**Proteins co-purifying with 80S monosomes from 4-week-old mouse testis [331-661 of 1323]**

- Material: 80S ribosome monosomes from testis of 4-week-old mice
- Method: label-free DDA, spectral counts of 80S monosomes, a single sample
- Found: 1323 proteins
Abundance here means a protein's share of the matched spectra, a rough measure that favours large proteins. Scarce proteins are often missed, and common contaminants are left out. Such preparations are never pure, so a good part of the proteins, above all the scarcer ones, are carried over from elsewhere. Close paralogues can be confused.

Gene name	Accession	Description	Share (ppm)
Psmd13	Q9WVJ2	26S proteasome non-ATPase regulatory subunit 13	790
Lbr	Q3U9G9	Delta(14)-sterol reductase LBR	790
Rdh11	Q9QYF1	Retinol dehydrogenase 11	790
Fyttd1	Q91Z49	UAP56-interacting factor	790
Ap1g1	P22892	AP-1 complex subunit gamma-1	790
Rps29	P62274	Small ribosomal subunit protein uS14	790
Msn	P26041	Moesin	790
Usp9x	P70398	Ubiquitin carboxyl-terminal hydrolase 9X	790
Dnajc3	Q91YW3	DnaJ homolog subfamily C member 3	790
Pabpc4	Q99LF8	Polyadenylate-binding protein	790
Cdc5l	Q6A068	Cell division cycle 5-like protein	790
Sccpdh	Q8R127	Saccharopine dehydrogenase-like oxidoreductase	790
Eftud2	O08810	116 kDa U5 small nuclear ribonucleoprotein component	790
Sec23ip	Q6NZC7	SEC23-interacting protein	790
Eef1g	Q9D8N0	Elongation factor 1-gamma	790
Lmnb1	P14733	Lamin-B1	790
Me1	P06801	NADP-dependent malic enzyme	790
Arcn1	Q5XJY5	Coatomer subunit delta	790
Tex101	Q9JMI7	Testis-expressed protein 101	790
Cyp17a1	P27786	Steroid 17-alpha-hydroxylase/17,20 lyase	790
Stt3a	P46978	Dolichyl-diphosphooligosaccharide--protein glycosyltransferase subunit STT3A	790
Prkar1a	Q9DBC7	cAMP-dependent protein kinase type I-alpha regulatory subunit	790
Cavin1	O54724	Caveolae-associated protein 1	790
Rtn4	Q99P72	Reticulon-4	790
Nmt1	O70310	Glycylpeptide N-tetradecanoyltransferase 1	790
Copb2	O55029	Coatomer subunit beta'	790
Ywhaz	P63101	14-3-3 protein zeta/delta	790
Ubap2l	Q80X50	Ubiquitin-associated protein 2-like	790
Sf3a3	Q9D554	Splicing factor 3A subunit 3	790
Tkfc	Q8VC30	Triokinase/FMN cyclase	790
Slc25a5	P51881	ADP/ATP translocase 2	790
Srsf9	Q9D0B0	Serine/arginine-rich splicing factor 9	790
H1-4	P43274	Histone H1.4	790
Uba1	Q02053	Ubiquitin-like modifier-activating enzyme 1	790
Ccdc13	D3YV10	Coiled-coil domain-containing protein 13	790
Etfdh	Q921G7	Electron transfer flavoprotein-ubiquinone oxidoreductase, mitochondrial	710
Ppib	P24369	Peptidyl-prolyl cis-trans isomerase B	710
Raly	Q64012	RNA-binding protein Raly	710
Rab1a	P62821	Ras-related protein Rab-1A	710
Ufl1	Q8CCJ3	E3 UFM1-protein ligase 1	710
Psmc4	P54775	26S proteasome regulatory subunit 6B	710
Rsl1d1	Q8BVY0	Ribosomal L1 domain-containing protein 1	710
Akr1b8	P45377	Aldose reductase-related protein 2	710
Rpl29	P47915	Large ribosomal subunit protein eL29	710
Eif4a2	P10630	Eukaryotic initiation factor 4A-II	710
Cpt2	P52825	Carnitine O-palmitoyltransferase 2, mitochondrial	710
Rps23	P62267	Small ribosomal subunit protein uS12	710
Ldha	P06151	L-lactate dehydrogenase A chain	710
Myl6	Q60605	Myosin light polypeptide 6	710
Por	P37040	NADPH--cytochrome P450 reductase	710
Psmc6	P62334	26S proteasome regulatory subunit 10B	710
Erh	P84089	Enhancer of rudimentary homolog	710
Hnrnpf	Q9Z2X1	Heterogeneous nuclear ribonucleoprotein F	710
Rps26	P62855	Small ribosomal subunit protein eS26	710
Srsf3	P84104	Serine/arginine-rich splicing factor 3	710
Psma6	Q9QUM9	Proteasome subunit alpha type-6	710
Psmc3	O88685	26S proteasome regulatory subunit 6A	710
Erp44	Q9D1Q6	Endoplasmic reticulum resident protein 44	710
Erlin2	Q8BFZ9	Erlin-2	710
Anxa11	P97384	Annexin A11	710
Srsf7	Q8BL97	Serine/arginine-rich splicing factor 7	710
Pafah1b1	P63005	Platelet-activating factor acetylhydrolase IB subunit beta	710
Ipo5	Q8BKC5	Importin-5	710
Stau1	Q9Z108	Double-stranded RNA-binding protein Staufen homolog 1	710
Dlat	Q8BMF4	Dihydrolipoyllysine-residue acetyltransferase component of pyruvate dehydrogenase complex, mitochondrial	710
Dhx29	Q6PGC1	ATP-dependent RNA helicase DHX29	710
Rdx	P26043	Radixin	710
Taldo1	Q93092	Transaldolase	710
Dhrs1	Q99L04	Dehydrogenase/reductase SDR family member 1	710
Lman2	Q9DBH5	Vesicular integral-membrane protein VIP36	710
Acly	Q91V92	ATP-citrate synthase	710
Ccar2	Q8VDP4	Cell cycle and apoptosis regulator protein 2	710
Rars1	Q9D0I9	Arginine--tRNA ligase, cytoplasmic	710
Thoc2	B1AZI6	THO complex subunit 2	710
Rps28	P62858	Small ribosomal subunit protein eS28	710
Thoc1	Q8R3N6	THO complex subunit 1	710
Ap2m1	P84091	AP-2 complex subunit mu	710
Sltm	Q8CH25	SAFB-like transcription modulator	710
Plrg1	Q922V4	Pleiotropic regulator 1	710
Puf60	Q3UEB3	Poly(U)-binding-splicing factor PUF60	710
Rab14	Q91V41	Ras-related protein Rab-14	710
Ssx2ip	Q8VC66	Afadin- and alpha-actinin-binding protein	640
Usp14	Q9JMA1	Ubiquitin carboxyl-terminal hydrolase 14	640
Ppia	P17742	Peptidyl-prolyl cis-trans isomerase A	640
Fxr2	Q9WVR4	RNA-binding protein FXR2	640
Hmox2	O70252	Heme oxygenase 2	640
Ddx39b	Q9Z1N5	Spliceosome RNA helicase Ddx39b	640
Fhl1	P97447	Four and a half LIM domains protein 1	640
Wdr62	Q3U3T8	WD repeat-containing protein 62	640
Vcam1	P29533	Vascular cell adhesion protein 1	640
Os9	Q8K2C7	Protein OS-9	640
Csde1	Q91W50	Cold shock domain-containing protein E1	640
Dpep3	Q9DA79	Dipeptidase 3	640
Sod1	P08228	Superoxide dismutase [Cu-Zn]	640
Nme1	P15532	Nucleoside diphosphate kinase A	640
Elavl2	Q60899	ELAV-like protein 2	640
Sh3glb1	Q9JK48	Endophilin-B1	640
Pdia6	Q922R8	Protein disulfide-isomerase A6	640
Pelp1	Q9DBD5	Proline-, glutamic acid- and leucine-rich protein 1	640
Slc25a3	Q8VEM8	Solute carrier family 25 member 3	640
Dnah8	Q91XQ0	Dynein axonemal heavy chain 8	640
Prpf6	Q91YR7	Pre-mRNA-processing factor 6	640
Sdad1	Q80UZ2	Protein SDA1 homolog	640
Ran	P62827	GTP-binding nuclear protein Ran	640
Mlec	Q6ZQI3	Malectin	640
Hba-a1	Q91VB8	Alpha globin 1	640
Rplp2	P99027	Large ribosomal subunit protein P2	640
Atxn2l	Q7TQH0	Ataxin-2-like protein	640
Sfpq	Q8VIJ6	Splicing factor, proline- and glutamine-rich	640
Gpx4	O70325	Phospholipid hydroperoxide glutathione peroxidase GPX4	640
Uchl1	Q9R0P9	Ubiquitin carboxyl-terminal hydrolase isozyme L1	640
Boll	Q924M5	Protein boule-like	640
Pabpn1	Q8CCS6	Polyadenylate-binding protein 2	640
Spcs2	Q9CYN2	Signal peptidase complex subunit 2	640
Hnrnpa1	P49312	Heterogeneous nuclear ribonucleoprotein A1	640
Fmr1	P35922	Fragile X messenger ribonucleoprotein 1	640
Tubb3	Q9ERD7	Tubulin beta-3 chain	640
Rpl22	P67984	Large ribosomal subunit protein eL22	640
Smu1	Q3UKJ7	WD40 repeat-containing protein SMU1	640
Snrpd2	P62317	Small nuclear ribonucleoprotein Sm D2	640
Ddx54	Q8K4L0	ATP-dependent RNA helicase DDX54	640
Prpf19	Q99KP6	Pre-mRNA-processing factor 19	640
Trim28	Q62318	Transcription intermediary factor 1-beta	640
Dpysl2	O08553	Dihydropyrimidinase-related protein 2	640
Pgam1	Q9DBJ1	Phosphoglycerate mutase 1	640
Igf2r	Q07113	Cation-independent mannose-6-phosphate receptor	640
Gsn	P13020	Gelsolin	640
Psmc5	P62196	26S proteasome regulatory subunit 8	640
Acta2	P62737	Actin, aortic smooth muscle	640
Acsl6	Q91WC3	Long-chain-fatty-acid--CoA ligase 6	640
Mageb6b2	A2AHM1	MAGE family member B6B1	640
Phf5a	P83870	PHD finger-like domain-containing protein 5A	640
Snrpa1	P57784	U2 small nuclear ribonucleoprotein A'	640
Glul	P15105	Glutamine synthetase	640
Ptbp1	P17225	Polypyrimidine tract-binding protein 1	640
Ywhaq	P68254	14-3-3 protein theta	640
Tkt	P40142	Transketolase	640
Rbm27	Q5SFM8	RNA-binding protein 27	640
Cfl1	P18760	Cofilin-1	640
Psmd11	Q8BG32	26S proteasome non-ATPase regulatory subunit 11	640
Hspa9	P38647	Stress-70 protein, mitochondrial	640
Pdha1	P35486	Pyruvate dehydrogenase E1 component subunit alpha, somatic form, mitochondrial	640
Ndufs1	Q91VD9	NADH-ubiquinone oxidoreductase 75 kDa subunit, mitochondrial	640
Eif6	O55135	Eukaryotic translation initiation factor 6	640
Chmp4b	Q9D8B3	Charged multivesicular body protein 4b	640
Gbf1	Q6DFZ1	Golgi-specific brefeldin A-resistance guanine nucleotide exchange factor 1	640
Hspd1	P63038	60 kDa heat shock protein, mitochondrial	640
Psap	Q61207	Prosaposin	640
Gsta4	P24472	Glutathione S-transferase A4	640
Tardbp	Q921F2	TAR DNA-binding protein 43	640
Pgk1	P09411	Phosphoglycerate kinase 1	640
Idh1	O88844	Isocitrate dehydrogenase [NADP] cytoplasmic	640
Ccdc9	Q8VC31	Coiled-coil domain-containing protein 9	640
Napa	Q9DB05	Alpha-soluble NSF attachment protein	640
Caprin1	Q60865	Caprin-1	570
Rbm28	Q8CGC6	RNA-binding protein 28	570
Copb1	Q9JIF7	Coatomer subunit beta	570
Atic	Q9CWJ9	Bifunctional purine biosynthesis protein ATIC	570
Erp29	P57759	Endoplasmic reticulum resident protein 29	570
Abcd3	P55096	ATP-binding cassette sub-family D member 3	570
Dctn2	Q99KJ8	Dynactin subunit 2	570
Etf1	Q8BWY3	Eukaryotic peptide chain release factor subunit 1	570
Psma3	O70435	Proteasome subunit alpha type-3	570
Ppp2r1a	Q76MZ3	Serine/threonine-protein phosphatase 2A 65 kDa regulatory subunit A alpha isoform	570
Uqcrc1	Q9CZ13	Cytochrome b-c1 complex subunit 1, mitochondrial	570
Fau	P62862	Ubiquitin-like FUBI-ribosomal protein eS30 fusion protein	570
Slc7a5	Q9Z127	Large neutral amino acids transporter small subunit 1	570
Chtop	Q9CY57	Chromatin target of PRMT1 protein	570
Psmd7	P26516	26S proteasome non-ATPase regulatory subunit 7	570
Atp6v1a	P50516	V-type proton ATPase catalytic subunit A	570
Cav1	P49817	Caveolin-1	570
Psmb6	Q60692	Proteasome subunit beta type-6	570
Rab11b	P46638	Ras-related protein Rab-11B	570
Akr1a1	Q9JII6	Aldo-keto reductase family 1 member A1	570
Ass1	P16460	Argininosuccinate synthase	570
Gdi2	Q61598	Rab GDP dissociation inhibitor beta	570
Dazl	Q64368	Deleted in azoospermia-like	570
Srsf5	O35326	Serine/arginine-rich splicing factor 5	570
Rab6a	P35279	Ras-related protein Rab-6A	570
U2af1	Q9D883	Splicing factor U2AF 35 kDa subunit	570
Rps15	P62843	Small ribosomal subunit protein uS19	570
Nop53	Q8BK35	Ribosome biogenesis protein NOP53	570
Lrrc46	Q9DAP0	Leucine-rich repeat-containing protein 46	570
Xpnpep1	Q6P1B1	Xaa-Pro aminopeptidase 1	570
Psma4	Q9R1P0	Proteasome subunit alpha type-4	570
Pebp1	P70296	Phosphatidylethanolamine-binding protein 1	570
Bzw1	Q9CQC6	eIF5-mimic protein 2	570
Snrnp40	Q6PE01	U5 small nuclear ribonucleoprotein 40 kDa protein	570
Erlec1	Q8VEH8	Endoplasmic reticulum lectin 1	570
Casc3	Q8K3W3	Protein CASC3	570
Fga	E9PV24	Fibrinogen alpha chain	570
Stk31	Q99MW1	Serine/threonine-protein kinase 31	570
Snrpb	P27048	Small nuclear ribonucleoprotein-associated protein B	570
Ube2n	P61089	Ubiquitin-conjugating enzyme E2 N	570
Pabpc2	Q62029	Polyadenylate-binding protein	570
Marcks	P26645	Myristoylated alanine-rich C-kinase substrate	570
Rab2a	P53994	Ras-related protein Rab-2A	570
U2af2	P26369	Splicing factor U2AF 65 kDa subunit	570
Stmn1	P54227	Stathmin	570
Psmd4	O35226	26S proteasome non-ATPase regulatory subunit 4	570
Ppid	Q9CR16	Peptidyl-prolyl cis-trans isomerase D	570
Fth1	P09528	Ferritin heavy chain	570
Lsg1	Q3UM18	Large subunit GTPase 1 homolog	570
Capzb	P47757	F-actin-capping protein subunit beta	570
Prxl2a	Q9CYH2	Peroxiredoxin-like 2A	570
Cdk5rap3	Q99LM2	CDK5 regulatory subunit-associated protein 3	570
Znf326	O88291	DBIRD complex subunit ZNF326	570
Art3	Q8R2G4	Ecto-ADP-ribosyltransferase 3	570
Dnaaf10	Q8BGF3	Dynein axonemal assembly factor 10	570
Vim	P20152	Vimentin	500
Pabpc6	Q9D4E6	Polyadenylate-binding protein	500
Gmps	Q3THK7	GMP synthase [glutamine-hydrolyzing]	500
Luc7l3	Q5SUF2	Luc7-like protein 3	500
Eef1d	P57776	Elongation factor 1-delta	500
Adam32	Q8K410	Disintegrin and metalloproteinase domain-containing protein 32	500
Kif5b	Q61768	Kinesin-1 heavy chain	500
Grn	P28798	Progranulin	500
Cherp	Q8CGZ0	Calcium homeostasis endoplasmic reticulum protein	500
Mycbp	Q9EQS3	c-Myc-binding protein	500
Shcbp1l	Q3TTP0	Testicular spindle-associated protein SHCBP1L	500
Nop16	Q9CPT5	Nucleolar protein 16	500
Asrgl1	Q8C0M9	Isoaspartyl peptidase/L-asparaginase	500
Sec63	Q8VHE0	Translocation protein SEC63 homolog	500
Hnrnph1	O35737	Heterogeneous nuclear ribonucleoprotein H	500
Rbm8a	Q9CWZ3	RNA-binding protein 8A	500
Nme2	Q01768	Nucleoside diphosphate kinase B	500
Ywhah	P68510	14-3-3 protein eta	500
Dstn	Q9R0P5	Destrin	500
Fbl	P35550	rRNA 2'-O-methyltransferase fibrillarin	500
Srprb	P47758	Signal recognition particle receptor subunit beta	500
Zw10	O54692	Centromere/kinetochore protein zw10 homolog	500
Ptma	P26350	Prothymosin alpha	500
Pym1	Q8CHP5	Partner of Y14 and mago	500
Plxnb2	B2RXS4	Plexin-B2	500
Abca5	Q8K448	Cholesterol transporter ABCA5	500
Rsph1	Q8VIG3	Radial spoke head 1 homolog	500
Manf	Q9CXI5	Mesencephalic astrocyte-derived neurotrophic factor	500
Gemin5	Q8BX17	Gem-associated protein 5	500
Thoc3	Q8VE80	THO complex subunit 3	500
Atxn10	P28658	Ataxin-10	500
Dync1li2	Q6PDL0	Cytoplasmic dynein 1 light intermediate chain 2	500
Ist1	Q9CX00	IST1 homolog	500
Mtdh	Q80WJ7	Protein LYRIC	500
Hspb1	P14602	Heat shock protein beta-1	500
Lamp2	P17047	Lysosome-associated membrane glycoprotein 2	500
Creld2	Q9CYA0	Protein disulfide isomerase Creld2	500
Srrm1	Q52KI8	Serine/arginine repetitive matrix protein 1	500
Bub3	Q9WVA3	Mitotic checkpoint protein BUB3	500
Ddx6	P54823	Probable ATP-dependent RNA helicase DDX6	500
Snw1	Q9CSN1	SNW domain-containing protein 1	500
Vdac2	Q60930	Non-selective voltage-gated ion channel VDAC2	500
Pdia5	Q921X9	Protein disulfide-isomerase A5	500
Catsperb	A2RTF1	Cation channel sperm-associated auxiliary subunit beta	500
Sart1	Q9Z315	U4/U6.U5 tri-snRNP-associated protein 1	500
Serpinb6	Q60854	Serpin B6	500
Ddt	O35215	D-dopachrome decarboxylase	500
Psmb7	P70195	Proteasome subunit beta type-7	500
Safb	D3YXK2	Scaffold attachment factor B1	500
Rbm44	Q3V089	RNA-binding protein 44	500
Isyna1	Q9JHU9	Inositol-3-phosphate synthase 1	500
Nmd3	Q99L48	60S ribosomal export protein NMD3	500
Sdhb	Q9CQA3	Succinate dehydrogenase [ubiquinone] iron-sulfur subunit, mitochondrial	500
Ndufv1	Q91YT0	NADH dehydrogenase [ubiquinone] flavoprotein 1, mitochondrial	500
Pcyox1	Q9CQF9	Prenylcysteine oxidase 1	500
Rnh1	Q91VI7	Ribonuclease inhibitor	500
Actr3	Q99JY9	Actin-related protein 3	500
Phb2	O35129	Prohibitin-2	500
Phb1	P67778	Prohibitin 1	500
Pgp	Q8CHP8	Glycerol-3-phosphate phosphatase	500
Gpi	P06745	Glucose-6-phosphate isomerase	500
Hp1bp3	Q3TEA8	Heterochromatin protein 1-binding protein 3	500
Lars1	Q8BMJ2	Leucine--tRNA ligase, cytoplasmic	500
Gak	Q99KY4	Cyclin-G-associated kinase	500
Vps35	Q9EQH3	Vacuolar protein sorting-associated protein 35	500
Ap1b1	O35643	AP-1 complex subunit beta-1	500
Dnaja2	Q9QYJ0	DnaJ homolog subfamily A member 2	500
Clu	Q06890	Clusterin	500
Prdx6	O08709	Peroxiredoxin-6	500
Purb	O35295	Transcriptional regulator protein Pur-beta	500
Psmb2	Q9R1P3	Proteasome subunit beta type-2	500
Sec22b	O08547	Vesicle-trafficking protein SEC22b	500
Bcap31	Q61335	B-cell receptor-associated protein 31	500
Cyb5r3	Q9DCN2	NADH-cytochrome b5 reductase 3	500
Cycs	P62897	Cytochrome c, somatic	500
Gnb1	P62874	Guanine nucleotide-binding protein G(I)/G(S)/G(T) subunit beta-1	500
Clta	O08585	Clathrin light chain A	500
Cpne3	Q8BT60	Copine-3	500
Scfd1	Q8BRF7	Sec1 family domain-containing protein 1	500
Cltb	Q6IRU5	Clathrin light chain B	500
Pcbp1	P60335	Poly(rC)-binding protein 1	500
Alad	P10518	Delta-aminolevulinic acid dehydratase	500
Mars1	Q68FL6	Methionine--tRNA ligase, cytoplasmic	500
Sptbn1	Q62261	Spectrin beta chain, non-erythrocytic 1	500
Psmc1	P62192	26S proteasome regulatory subunit 4	500
Rpn2	Q9DBG6	Dolichyl-diphosphooligosaccharide--protein glycosyltransferase subunit 2	430
Akap8l	Q9R0L7	A-kinase anchor protein 8-like	430
Ptpn1	P35821	Tyrosine-protein phosphatase non-receptor type 1	430
Eloc	P83940	Elongin-C	430
Calm1	P0DP26	Calmodulin-1	430
Dync1i2	O88487	Cytoplasmic dynein 1 intermediate chain 2	430
Pgm1	Q9D0F9	Phosphoglucomutase-1	430
Ctnnd1	P30999	Catenin delta-1	430
Psmb1	O09061	Proteasome subunit beta type-1	430
Cops4	O88544	COP9 signalosome complex subunit 4	430
Fabp9	O08716	Fatty acid-binding protein 9	430
Rbm4b	Q8VE92	RNA-binding protein 4B	430
Myl12b	Q3THE2	Myosin regulatory light chain 12B	430
Cyp11a1	Q9QZ82	Cholesterol side-chain cleavage enzyme, mitochondrial	430
Ube4a	E9Q735	Ubiquitin conjugation factor E4 A	430
Aldh2	P47738	Aldehyde dehydrogenase, mitochondrial	430
Dhrs4	Q99LB2	Dehydrogenase/reductase SDR family member 4	430
Cfap36	Q8C6E0	Cilia- and flagella-associated protein 36	430
Cox5b	P19536	Cytochrome c oxidase subunit 5B, mitochondrial	430
Larp1b	F6U5V1	La ribonucleoprotein 1B	430
Q9D937	Q9D937	Uncharacterized protein C11orf98 homolog	430
Magea13	Q99PA7	MAGE family member A13	430
Ddhd1	Q80YA3	Phospholipase DDHD1	430
Rps4l	Q3V1Z5	40S ribosomal protein S4	430
Atl3	Q91YH5	Atlastin-3	430
Sec61a1	P61620	Protein transport protein Sec61 subunit alpha isoform 1	430
Uggt1	Q6P5E4	UDP-glucose:glycoprotein glucosyltransferase 1	430
Nfxl1	E9Q8I7	Nuclear transcription factor, X-box binding-like 1	430
Ubr4	A2AN08	E3 ubiquitin-protein ligase UBR4	430
Qars1	Q8BML9	Glutamine--tRNA ligase	430
Cox6c	Q9CPQ1	Cytochrome c oxidase subunit 6C	430
Ddx50	Q99MJ9	ATP-dependent RNA helicase DDX50	430
Farsb	Q9WUA2	Phenylalanine--tRNA ligase beta subunit	430
Tdrd6	P61407	Tudor domain-containing protein 6	430
Neurl4	Q5NCX5	Neuralized-like protein 4	430
Piwil2	Q8CDG1	Piwi-like protein 2	430
Ttc21b	Q0HA38	Tetratricopeptide repeat protein 21B	430